RPL13A (Large ribosomal subunit protein eL13A) in Saccharomyces cerevisiae [Q12690]

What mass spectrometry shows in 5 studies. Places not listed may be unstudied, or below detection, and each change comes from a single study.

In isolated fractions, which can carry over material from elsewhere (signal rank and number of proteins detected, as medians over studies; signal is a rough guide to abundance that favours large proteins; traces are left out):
cultured cells, insoluble fraction	#24 of 3200 (1 study)
cultured cells, nucleus	#27 of 3400 (1 study)
cultured cells, chromatin	#180 of 4000 (1 study)

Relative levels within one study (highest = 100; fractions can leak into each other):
fractions of cultured cells: 100 kDa filter retentate 100, 50 kDa filter retentate 3, 30 kDa filter retentate 2

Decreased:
42 °C for 60 min vs 25 °C, Hsf1-depleted Msn2/4-deleted cells — Saccharomyces cerevisiae cells — 1.7-fold (n=3)
41°C for 4 h vs 25°C, in wild-type — Saccharomyces cerevisiae BY4741 cells grown in YPD — 1.7-fold (n=3)